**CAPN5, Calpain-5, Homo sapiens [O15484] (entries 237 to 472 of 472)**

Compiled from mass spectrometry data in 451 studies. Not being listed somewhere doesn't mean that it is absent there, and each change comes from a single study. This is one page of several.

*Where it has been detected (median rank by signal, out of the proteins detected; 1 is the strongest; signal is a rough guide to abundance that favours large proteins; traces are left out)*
- A549 cells	no. 4200 of 6700 (6 studies, 2000 to 6200)
- WM239A cells	no. 4300 of 7200 (1 study)
- SW480 cells	no. 4700 of 8500 (3 studies, 4500 to 5800)
- MCF7 cells	no. 4600 of 7800 (5 studies, 3600 to 5000)
- SK-N-BE(2) cells	no. 4500 of 7600 (1 study)
- umbilical vein endothelial cells	no. 4200 of 6500 (1 study)
- MAST109 cells	no. 4900 of 8700 (1 study)
- neurons	no. 4000 of 5800 (1 study)
- iPSC-derived macrophages	no. 5100 of 9100 (1 study)
- MDA-MB-231 cells	no. 4800 of 8200 (4 studies, 4400 to 5400)
- giant cell tumor of bone cells	no. 4500 of 7000 (1 study)
- hippocampal graft (Homo sapiens with Mus musculus)	no. 4700 of 7600 (1 study)
- renal proximal tubular epithelial cells	no. 4700 of 7500 (1 study)
- embryoid bodies	no. 4700 of 7200 (1 study)
- OV81.2 cells	no. 4700 of 7200 (1 study)
- iPSC-derived retinal pigment epithelium	no. 4800 of 7600 (1 study)
- U-87 MG cells	no. 4900 of 7900 (2 studies, 4700 to 5100)
- renal proximal tubular epithelial cells (Homo sapiens with BK polyomavirus)	no. 4800 of 7500 (1 study)
- EBC-1 cells	no. 4700 of 7100 (1 study)
- LM2 cells	no. 4800 of 7100 (1 study)
- skin organoid epidermis	no. 4700 of 7100 (1 study)
- A375 cells	no. 5100 of 8100 (3 studies, 3300 to 5200)
- liver sinusoidal endothelial cells	no. 4800 of 6800 (1 study)
- kidney endothelial cells	no. 5300 of 8500 (1 study)
- Huh7 cells	no. 5000 of 7400 (5 studies, 3700 to 6400)
- COR-L24 cells	no. 5400 of 8500 (1 study)
- 1321N1 cells	no. 6100 of 11000 (1 study)
- BT-549 cells	no. 5100 of 7500 (1 study)
- cardiac endothelial cells	no. 5400 of 8400 (1 study)
- HEK293 cells	no. 5900 of 9900 (2 studies, 4600 to 7300)
- breast	no. 5100 of 7300 (1 study)
- endothelial colony forming cells	no. 5400 of 8300 (1 study)
- lung endothelial cells	no. 5500 of 8500 (1 study)
- Merkel cell carcinoma xenograft tumor (Homo sapiens with Mus musculus)	no. 6200 of 11000 (1 study)
- SK-MEL-147 cells	no. 5400 of 8000 (1 study)
- PANC-1 cells	no. 5600 of 8400 (1 study)
- BT-20 cells	no. 5600 of 8100 (1 study)
- HCT116 cells	no. 5900 of 9000 (3 studies, 5000 to 6000)
- LPS141 cells	no. 5700 of 8200 (1 study)
- aortic endothelial cells	no. 5800 of 8600 (1 study)
- brain endothelial cells	no. 5900 of 8500 (1 study)
- MIA PaCa-2 cells	no. 6000 of 8600 (1 study)
- SK-MEL-28 cells	no. 7100 of 11000 (1 study)

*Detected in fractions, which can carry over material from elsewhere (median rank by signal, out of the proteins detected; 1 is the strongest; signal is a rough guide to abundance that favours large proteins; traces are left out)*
- HIPEC cells, extracellular vesicles	no. 220 of 2200 (1 study)
- red blood cells, membranes	no. 160 of 1100 (1 study)
- cerebrospinal fluid, extracellular vesicles	no. 100 of 470 (1 study)
- spinal cord, synaptoneurosomes	no. 360 of 5500 (1 study)
- urine, extracellular vesicles	no. 240 of 1500 (5 studies, 160 to 440)
- HIPEC cells, extracellular vesicles (Homo sapiens with Human betaherpesvirus 5)	no. 300 of 2300 (1 study)
- seminal plasma, extracellular vesicles	no. 330 of 2200 (1 study)
- ARPE-19 cells, early endosomes	no. 360 of 2600 (1 study)
- ARPE-19 cells, extracellular vesicles	no. 320 of 1700 (1 study)
- white matter, extracellular vesicles	no. 550 of 3500 (1 study)
- Caco-2 cells, membranes	no. 520 of 2600 (1 study)
- appendix, lysosome-enriched fraction	no. 480 of 2100 (1 study)
- angular gyrus, sarkosyl-insoluble fraction	no. 920 of 7500 (1 study)
- foreskin fibroblasts, nucleus	no. 740 of 4500 (1 study)
- nasal epithelial cells, mucus	no. 700 of 4000 (1 study)
- Ewing sarcoma xenograft tumors, plasma membrane (Homo sapiens with Mus musculus)	no. 490 of 1800 (1 study)
- metastatic melanoma tissue, extracellular vesicles	no. 890 of 6000 (1 study)
- PANC-1 cells, extracellular vesicles	no. 580 of 2500 (1 study)
- NBL-S cells, plasma membrane	no. 820 of 4800 (1 study)
- ARPE-19 cells, late endosomes	no. 580 of 2400 (1 study)
- MDA-MB-231 cells, extracellular vesicles	no. 500 of 1800 (1 study)
- amniotic fluid, extracellular vesicles	no. 790 of 4100 (2 studies, 430 to 1100)
- cerebral cortex, synaptoneurosomes	no. 930 of 5400 (1 study)
- COLO 205 cells, extracellular vesicles	no. 600 of 2100 (1 study)
- SK-N-BE(2)-C cells, plasma membrane	no. 960 of 4900 (1 study)
- bronchial epithelial cells, mucus	no. 870 of 4000 (1 study)
- iPSC-derived astrocytes, extracellular vesicles (Homo sapiens with JC polyomavirus)	no. 960 of 3600 (1 study)
- NB-EBC1 cells, plasma membrane	no. 1100 of 5000 (1 study)
- iPSC-derived astrocytes, extracellular vesicles	no. 970 of 3600 (1 study)
- iPSC-derived cardiac fibroblast matrix, decellularized extracellular matrix	no. 1300 of 5700 (1 study)
- LAPC-4 cells, extracellular vesicles	no. 1300 of 5600 (1 study)
- neuroblastoma xenograft, plasma membrane	no. 1300 of 4400 (1 study)
- glioblastoma cells, mitochondria-associated membranes	no. 1700 of 7500 (1 study)
- A549 cells, late endosomes (Homo sapiens with Influenza A virus)	no. 1800 of 7200 (1 study)
- A549 cells, early endosomes (Homo sapiens with Influenza A virus)	no. 1800 of 7400 (1 study)

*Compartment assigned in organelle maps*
- plasma membrane	MRC-5 cells, fibroblasts, HFFF2 cells, U2OS cells, HCC827 cells, NCI-H322 cells, U251 cells, HEK293 cells, SGBS adipocytes, SGBS preadipocytes, iNeurons, A549 cells

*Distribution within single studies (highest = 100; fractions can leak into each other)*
- biliary tract cancer cell lines 100, thyroid cancer cells 77, central nervous system cancer cell lines 53, large intestine cancer cell lines 42, down to haematopoietic and lymphoid cancer cell lines 9
- HBMEC/ciB cells plasma membrane 100, HBMEC/ciB cells crude membranes 53, hCMEC/D3 cells plasma membrane 39, hCMEC/D3 cells crude membranes 28
- MCF7 cells 100, HCC70 cells 62, HCC1569 cells 47, SK-BR-3 cells 40, down to HCC1954 cells 24
- MCF7 cells 100, MDA-MB-157 cells 95, HCC1143 cells 66, HCC38 cells 63, down to HCC1419 cells 35
- hepatocytes 100, hepatic stellate cells 29, liver sinusoidal endothelial cells 7, Kupffer cells 5
- foreskin fibroblasts 100, induced pluripotent stem cells 71, embryoid bodies 43
- foreskin fibroblasts 100, embryonic stem cells 58, embryoid bodies 47
- foreskin fibroblasts 100, embryonic stem cells 56, embryoid bodies 47
- A375 cells 100, RPMI-7951 cells 70, SK-MEL-1 cells 68, SH-4 cells 61, down to SK-MEL-3 cells 18
- TALL-104 cells 100, CCRF-HSB-2 cells 94, RPMI-8402 cells 94, BE-13 cells 91, down to CCRF-SB cells 16
- Caco-2 cells membranes 100, PNT2 cells membranes 6
- fractions of trophectoderm stem cells: extracellular vesicles 100
- SK-N-AS cells 100, Jurkat cells 28, HEK293T cells 18, CAL-33 cells 12
- U2OS cells 100, RPE1 cells 96, HCT116 cells 26, HEK293T cells 16
- HuH-1 cells 100, HLE cells 37, SNU-387 cells 37, HLF cells 30, down to HepG2 cells 1
- AsPC-1 cells 100, HPAC cells 22, SW1990 cells 9, PANC-1 cells 5
- LNCaP cells 100, GAMG cells 88, U2OS cells 66, MCF7 cells 18, down to HepG2 cells 2
- gastric tumor tissue 100, gastric tumor stroma 30
- fractions of DiFi cells: extracellular vesicles 100, heavy extracellular vesicles 24

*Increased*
- human 22Rv1 prostate cancer cells vs human RWPE-1 benign prostate epithelial cells; 22Rv1 prostate cancer cells vs benign RWPE-1 cells, both in MEM: quantified only in 22Rv1 (n=3)
- human A375 melanoma cells; CR-1-31-B (10 nM, 36 h) vs DMSO: 2.1x (n=4)
- angular gyrus of human brain, sarkosyl-insoluble fraction; Alzheimer's disease vs age-matched controls: 1.5x (n=44)
- large extracellular vesicles isolated from blood plasma of healthy adults; 7 days storage vs immediate processing, citrate tube: quantified only in Citrate 7 d (n=3)
- human bone marrow-derived mesenchymal stromal cells expanded in culture; adipogenic differentiation (14 days) vs undifferentiated: 2.5x (n=5)
- human cerebral organoids derived from stem cells; day 120 vs day 0 of differentiation: 1.3x (n=4)
- differentiated epithelial cells of human colon organoids grown in vitro vs stem cells of human colon organoids grown in vitro; differentiated cells vs stem cells: 1.8x (n=3)
- primary human coronary artery endothelial cells cultured for 7 days; 1% O2 vs 20% O2 for 7 days: 1.6x (n=5)
- 10-week cortical organoids differentiated from human induced pluripotent stem cells vs human induced pluripotent stem cells (UCLiOO017-A-1 line); cortical organoids (IDMA medium) vs undifferentiated iPSCs: 3.8x (n=3)
- 10-week cortical organoids differentiated from human induced pluripotent stem cells vs human induced pluripotent stem cells (UCLiOO017-A-1 line); cortical organoids (BrainPhys medium) vs undifferentiated iPSCs: 2.7x (n=3)
- adipocytes differentiated in culture from stromal vascular fraction cells of human subcutaneous adipose tissue; rosiglitazone vs solvent control: 2.5x (n=7)
- microdissected parenchymal regions of pancreas from pancreatic ductal adenocarcinoma patients; neoplastic parenchyma vs histologically healthy acinar parenchyma: 2.7x (n=9)
- human HAP1 cells; NUP58 hypomorphic mutant clones vs empty vector control, both early passage: 1.6x (n=3)
- human Hap1 cells; chloroquine vs untreated: 1.7x (n=2)
- human HAP1 wild-type cells; IFNγ vs untreated: 2.9x (n=3)
- human HAP1 TAP2 knockout cells; IFNγ vs untreated, in TAP2 knockout cells: 2.2x (n=3)
- human HCC827 lung adenocarcinoma cells; gefitinib-resistant HCC827/GR vs parental HCC827: 3.2x (n=3)
- human HEK293 cells; ATP5F1B knockout vs wild type: quantified only in ATP5F1B KO (n=3)
- human induced pluripotent stem cells undergoing hepatogenic differentiation; day 12 of HC3X differentiation vs day 0 undifferentiated: 3.8x (n=4)
- human induced pluripotent stem cells undergoing hepatogenic differentiation; day 20 of HC3X differentiation vs day 0 undifferentiated: 2.6x (n=4)
- human HFFF-TERT fibroblasts; MG132 (from 2 h after infection) vs no MG132, in vaccinia virus infection at 12 h: 1.3x (n=3)
- human hiPSC-derived Ngn2-induced neurons vs human hiPSCs; Ngn2-induced neurons (18 days) vs hiPSCs: 3.1x (n=2)
- human iPSC-derived NGN2-induced glutamatergic neurons; differentiation time point 10 vs time point 1: 4.8x (n=2)
- H9 human embryonic stem cells differentiating into induced neurons by NGN2 induction; day 2 vs day 0 of neuronal differentiation: 1.9x (n=2)
- H9 human embryonic stem cells differentiating into induced neurons by NGN2 induction; day 4 vs day 0 of neuronal differentiation: 3x (n=2)
- H9 human embryonic stem cells differentiating into induced neurons by NGN2 induction; day 6 vs day 0 of neuronal differentiation: 2.5x (n=2)
- H9 human embryonic stem cells differentiating into induced neurons by NGN2 induction; day 8 vs day 0 of neuronal differentiation: 2.3x (n=2); this study has 3 more such comparisons
- human iPSC-derived NGN2-induced glial-free excitatory neurons (igNeurons) differentiated from iPSCs; 9 days of differentiation vs undifferentiated iPSCs: 2.1x (n=3)
- human iPSC-derived NGN2-induced glial-free excitatory neurons (igNeurons) differentiated from iPSCs; day 40 neurons vs undifferentiated iPSCs: 3.6x (n=3)
- human NGN3-inducible iPSC-derived neurons (NGN3m line) differentiated in culture; day 5 vs day 3 of doxycycline-induced NGN3 differentiation: 1.6x (n=3)
- human Ff-I01 iPSCs differentiated into hepatocyte-like cells in 2D culture; day 7 of differentiation vs day 0 iPSCs: 1.5x (n=3)
- human Ff-I01 iPSCs differentiated into hepatocyte-like cells in 2D culture; day 9 of differentiation vs day 0 iPSCs: 1.6x (n=3)
- human Ff-I01 iPSCs differentiated into hepatocyte-like cells in 2D culture; day 11 of differentiation vs day 0 iPSCs: 1.9x (n=3)
- human Ff-I01 iPSCs differentiated into hepatocyte-like cells in 2D culture; day 13 of differentiation vs day 0 iPSCs: 2.9x (n=3); this study has 2 more such comparisons
- human jejunal enteroids derived from adult stem cells; basal-out suspension culture vs Matrigel culture, both in differentiation medium for 6 days: 2.7x (n=4)
- human jejunal enteroids derived from adult stem cells; apical-out suspension culture vs Matrigel culture, both in differentiation medium for 6 days: 2.7x (n=4)
- human K029A melanoma cells; chronic BRAF-inhibitor resistant vs parental, both DMSO-treated: 3.8x (n=3)
- human LNCaP prostate cancer cells vs human RWPE-1 benign prostate epithelial cells; LNCaP prostate cancer cells vs benign RWPE-1 cells, both in MEM: quantified only in LNCaP (n=3)
- human LNCaP cells; compound T (48 h) vs DMSO: 1.5x (n=3)
- human LUHMES cells differentiated towards neurons in culture; day 15 of differentiation vs day 0, wild type: quantified only in WT day 15 (n=3)
- human MCF7 breast cancer cells; long-term estrogen-deprived (LTED) cells in their own estrogen-free medium vs parental cells in normal medium: quantified only in LTED (n=3)
- human MCF7 breast cancer cells; long-term estrogen deprivation vs parental regular medium: 2.4x (n=3)
- human MDA-MB-231 breast cancer cells; CD44 siRNA knockdown vs control: 1.5x (n=3)
- human MDA-MB-231 breast cancer cells; palbociclib (7 days) vs DMSO, in serum-containing medium: 1.9x (n=2)
- human MDA-MB-231 breast cancer cells; palbociclib (7 days) vs DMSO, serum-free medium for the last 24 h: 1.6x (n=3)
- human MHH-ES-1 Ewing sarcoma cells with doxycycline-inducible EWSR1-FLI1 shRNA; doxycycline-induced EWSR1-FLI1 knockdown vs untreated: 2.2x (n=3)
- pancreatic cells differentiated in vitro from human embryonic stem cell line HUES8; day 59 duct-like organoids vs day 13 pancreatic progenitors: 2x (n=3)
- human PaTu-8902 pancreatic cancer cells; 500 nM brequinar (7 days) vs DMSO: 2.3x (n=3)
- human PaTu-8902 pancreatic cancer cells; 5 uM brequinar (7 days) vs DMSO: 3.7x (n=3)
- human PaTu-8988T pancreatic cancer cells; 500 nM brequinar (24 h) vs DMSO: 1.5x (n=3)
- human PaTu-8988T pancreatic cancer cells; 5 uM brequinar (24 h) vs DMSO: 2.1x (n=3)
- human PC3 prostate cancer cells vs human RWPE-1 benign prostate epithelial cells; PC3 prostate cancer cells vs benign RWPE-1 cells, both in MEM: quantified only in PC3 (n=3)
- human PC3 cells; compound T (48 h) vs DMSO: 1.8x (n=3)
- human RD-ES Ewing sarcoma cells with doxycycline-inducible EWSR1-FLI1 shRNA; doxycycline-induced EWSR1-FLI1 knockdown vs untreated: 1.5x (n=3)
- hemoglobin-depleted erythrocyte ghosts from human donor blood; blood frozen at -80 °C for 21 days vs fresh, ghosts: 3.2x (n=3)
- erythrocyte membrane vesicles extruded from ghosts of human donor erythrocytes; blood frozen at -80 °C for 21 days vs fresh, extruded vesicles: 3.1x (n=3)
- human ReNcell neural stem cells differentiated into neurons; day 3 vs day 0 of neuronal induction, 2D culture: 1.9x (n=2)
- human ReNcell neural stem cells differentiated into neurons; day 8 vs day 0 of neuronal induction, 2D culture: 1.9x (n=2)
- human ReNcell neural stem cells differentiated into neurons; day 8 vs day 0 of neuronal induction, 3D culture: 1.4x (n=2)
- human SEM B-cell acute lymphoblastic leukemia cells carrying an auxin-inducible degron on CTCF; CTCF degradation by IAA (24 h) vs untreated: 1.4x (n=3)
- human SEM B-cell acute lymphoblastic leukemia cells carrying an auxin-inducible degron on CTCF; CTCF degradation by IAA (48 h) vs untreated: 2x (n=3)
- human SH-SY5Y neuroblastoma cells; heterozygous USP7 knockout vs wild type, undifferentiated: 1.8x (n=3)
- human SH-SY5Y neuroblastoma cells; FT671 vs DMSO, undifferentiated: 2.4x (n=3)
- human SH-SY5Y neuroblastoma cells; retinoic acid in 10% FBS for 6 days vs undifferentiated: 4.6x (n=3)
- human SH-SY5Y neuroblastoma cells; retinoic acid then retinoic acid plus TPA in 10% FBS for 6 days vs undifferentiated: 4.1x (n=3)
- human SH-SY5Y neuroblastoma cells; retinoic acid in 3% FBS for 6 days vs undifferentiated: 2.9x (n=3)
- human SH-SY5Y neuroblastoma cells; retinoic acid then retinoic acid plus TPA in 3% FBS for 6 days vs undifferentiated: 3.1x (n=3)
- human SH-SY5Y neuroblastoma cells; differentiation for 10 days vs undifferentiated, wild type: 2.1x (n=3)
- human SW1222 colorectal cancer cells; hypoxia vs normoxia, both at pH 7.4: 1.6x (n=3)
- human SW1222 colorectal cancer cells; hypoxia vs normoxia, both at pH 6.4: 2.6x (n=3)
- human SW1222 colorectal cancer cells; acidic pH 6.4 vs pH 7.4, both in hypoxia: 2.4x (n=3)
- intact dorsal forebrain-enriched telencephalic organoids grown from human H9 embryonic stem cells; day 90 vs day 60: 1.4x (n=3)
- human U-2 OS osteosarcoma cells; 32 °C vs 37 °C in non-silencing control cells: 1.5x (n=4)

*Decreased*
- adrenal gland tissue from children; adrenocortical tumour vs normal adrenal tissue: 2.1x (n=32)
- surgically resected breast tissue from patients with triple-negative breast cancer; triple-negative breast tumor vs matched adjacent non-tumor tissue: 2.9x (n=9)
- human Calu-3 lung adenocarcinoma cells; alpha variant SARS-CoV-2 (7 days) vs not infected: 1.4x (n=3)
- extracellular vesicles isolated from the interstitium of human colon tissue; colon tumour vs non-tumour mucosa: 2.7x (n=10)
- formalin-fixed paraffin-embedded tissue from colorectal cancer patients; primary colorectal cancer tumour vs normal colon tissue: 2x (n=16)
- colon tissue of patients with metastatic colorectal cancer; primary colorectal carcinoma vs normal adjacent mucosa: 2.5x (n=4)
- colon tissue from colorectal cancer patients; colorectal cancer tumor vs adjacent normal tissue: 1.9x (n=45)
- colorectal carcinoma tissue vs colorectal adenoma tissue; colorectal cancer vs adenoma: 1.8x (n=30)
- colorectal adenocarcinoma tissue of colorectal cancer patients vs colonic mucosa of colorectal cancer patients; colorectal adenocarcinoma vs matched benign colonic mucosa: 1.7x (n=15)
- embryoid bodies differentiated from human hi12 iPSCs vs human hi12 induced pluripotent stem cells; embryoid bodies vs iPSCs: 1.7x (n=3)
- human HCT116 cells with auxin-inducible degron-tagged UPF1; auxin-induced UPF1 depletion (24 h) vs DMSO: 1.6x (n=4)
- human HEK293T cells; chronic heat stress 39 °C for 1 day vs 37 °C, wild type: 2x (n=3)
- human HEK293T cells; chronic heat stress 39 °C for 4 days vs 37 °C, Hsp90α knockout: 2.2x (n=3)
- human HEK293T cells; chronic heat stress 39 °C for 4 days vs 37 °C, Hsp90β knockout: 2x (n=3)
- human HT-1080 cells; PSTK knockout vs wild type, both treated with BSO: 1.6x (n=5)
- proliferative early-passage human IMR90 lung fibroblasts; DMAG-17 (3 days) vs untreated: 1.9x (n=3)
- human induced pluripotent stem cells 201B7 vs human dermal fibroblasts HDF1388 in culture; iPSC 201B7 vs parental dermal fibroblasts: 2.8x (n=3)
- intestinal biopsies (ileum or colon) from newly diagnosed, treatment-naive patients and healthy controls; Crohn's disease vs healthy control: 3.2x (n=67)
- small extracellular vesicles from the supernatant of human iPSC-derived astrocytes; TNFα and IL-1β stimulation (14 days) vs unstimulated: 2x (n=5)
- human iPSC-derived cardiomyocytes; day 60 vs day 5 of maturation, wild type: 3.3x (n=3)
- human induced pluripotent stem cells differentiated into keratinocytes in culture; passage 0 vs day 17 of differentiation: 2.2x (n=5)
- human Ff-I01 iPSCs differentiated into hepatocyte-like cells in 2D culture; day 4 of differentiation vs day 0 iPSCs: 1.5x (n=2)
- human K029A melanoma cells; pitavastatin plus GGPP vs pitavastatin alone, in BRAF-inhibitor resistant cells: 1.5x (n=3)
- immortalized human KM155C25 skeletal muscle satellite cells; differentiation day 3 (72 h) vs proliferating myoblasts (day -1): 1.4x (n=3)
- immortalized human KM155C25 skeletal muscle satellite cells; differentiation day 4 (96 h) vs proliferating myoblasts (day -1): 1.7x (n=3)
- liver tissue of patients with metastatic colorectal cancer vs colon tissue of patients with metastatic colorectal cancer; liver metastasis vs normal adjacent colon mucosa: 2.6x (n=4)
- formalin-fixed paraffin-embedded liver tissue from patients with hepatocellular carcinoma; lymphocyte-rich hepatocellular carcinoma vs adjacent normal tissue: 1.9x (n=13)
- immune cell-depleted cell pellets (tumor, hepatocyte and stromal cells) from liver tissue of patients with hepatocellular carcinoma; hepatocellular carcinoma tumor vs adjacent non-tumorous liver: 1.6x (n=29)
- early-stage non-small cell lung cancer tumours; squamous cell carcinoma vs adenocarcinoma: 1.6x (n=32)
- early-stage non-small cell lung cancer tumours; large cell carcinoma vs adenocarcinoma: 1.5x (n=22)
- early-stage non-small cell lung cancer tumours; large cell neuroendocrine carcinoma vs adenocarcinoma: 1.5x (n=10)
- human MDA-MB-435 cells; CPYPP (10 µM, 24 h) vs untreated: quantified only in control (n=2)
- human MEG-01 megakaryoblastic cells; wild-type FLI1 overexpression vs empty vector: 1.7x (n=4)
- primary human myotubes differentiated in culture from skeletal muscle myoblasts in serum-free medium; IGF1 supplementation vs none, day 5 of differentiation: 2.1x (n=4)
- primary human myotubes differentiated in culture from skeletal muscle myoblasts in serum-free medium; IGF1 supplementation vs none, day 10 of differentiation: 2.3x (n=4)
- primary human myotubes differentiated in culture from skeletal muscle myoblasts in serum-free medium; day 10 vs day 1 of differentiation, without IGF1: 2.9x (n=4)
- primary human myotubes differentiated in culture from skeletal muscle myoblasts in serum-free medium; day 10 vs day 1 of differentiation, with IGF1: 6.2x (n=4)
- human U251 glioblastoma cells; 10 µM ALGERNON (72 h) vs untreated: 1.7x (n=3)
- tissue-engineered human veins; reconditioning with whole blood vs decellularized: 1.5x (n=15)

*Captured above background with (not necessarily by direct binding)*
- GFP-Trap pull-downs from lentivirally transduced human HUVECs; mEGFP-SEC22B pull-down vs mEGFP alone pull-down: quantified only in SEC22B-GFP (n=3)
- streptavidin pull-downs of biotinylated proteins from human MRC-5/hTERT lung fibroblasts expressing TurboID fusions; STAT1-TurboID vs TurboID-GFP, both with IFN-α2 for 20 min: quantified only in STAT1 20 min (n=3)

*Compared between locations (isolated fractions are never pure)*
- Homo sapiens cardiac progenitor cells extracellular vesicles; P1 subpopulation vs unfractionated bulk sEVs: 2.3x higher (n=4)
- Homo sapiens cardiac progenitor cells extracellular vesicles; P2 subpopulation vs unfractionated bulk sEVs: 2.8x higher (n=4)
- small extracellular vesicles from human cardiac progenitor cell cultures, SEC-separated; P3 vs P2 subpopulation: quantified only in P2 middle (n=4)
- Homo sapiens CD4+ T cells; membrane/organelle fraction vs cytosol, resting cells: 3.8x higher (n=3)
- conditioned medium of human DiFi colorectal cancer cells; exomeres vs extracellular vesicle pellet, 2D culture: quantified only in EV pellet 2D (n=3)
- conditioned medium of human DiFi colorectal cancer cells; supermeres vs extracellular vesicle pellet, 2D culture: quantified only in EV pellet 2D (n=3)
- conditioned medium of human DiFi colorectal cancer cells; exomeres vs extracellular vesicle pellet, 3D culture: quantified only in EV pellet 3D (n=3)
- conditioned medium of human DiFi colorectal cancer cells; supermeres vs extracellular vesicle pellet, 3D culture: quantified only in EV pellet 3D (n=3); this study has 2 more such comparisons
- Homo sapiens; fibroblasts vs iPSCs: 1.4x higher (n=3)
- Homo sapiens; foreskin fibroblasts vs H9 embryonic stem cells: 1.7x higher (n=3)
- Homo sapiens; foreskin fibroblasts vs HS980 embryonic stem cells: 1.8x higher (n=3)
- Homo sapiens foreskin fibroblasts; nuclear vs cytoplasmic fraction, mock-infected: 25x higher (n=3)
- Homo sapiens; tumor cell regions vs cancer-associated fibroblast regions: 3.2x higher (n=3)
- Homo sapiens HBMEC/ciB cells; plasma membrane vs crude membrane in HBMEC/ciB cells: 1.8x higher (n=3)
- Homo sapiens plasma membrane; HBMEC/ciB vs hCMEC/D3 plasma membrane: 2.5x higher (n=3)
- Homo sapiens; hepatic stellate cells vs hepatocytes: 2.9x lower (n=3)
- Homo sapiens; HLE cells vs PH5CH hepatocytes: 3x higher (n=3)
- extracellular vesicles from conditioned medium of human Jurkat cells; 30,000 g pellet vs 10,000 g pellet: 1.5x higher (n=3)
- extracellular vesicles from conditioned medium of human Jurkat cells; 100,000 g pellet vs 10,000 g pellet: 2.9x higher (n=3)
- Homo sapiens; liver sinusoidal endothelial cells vs hepatocytes: 14x lower (n=3)
- Homo sapiens trophectoderm stem cells; extracellular vesicles vs whole cell lysate: quantified only in EVs (n=6)
- Homo sapiens; visceral vs subcutaneous adipose tissue: 1.7x lower (n=32)
- Homo sapiens; whole adipose tissue vs stromal vascular fraction: 2x lower (n=7)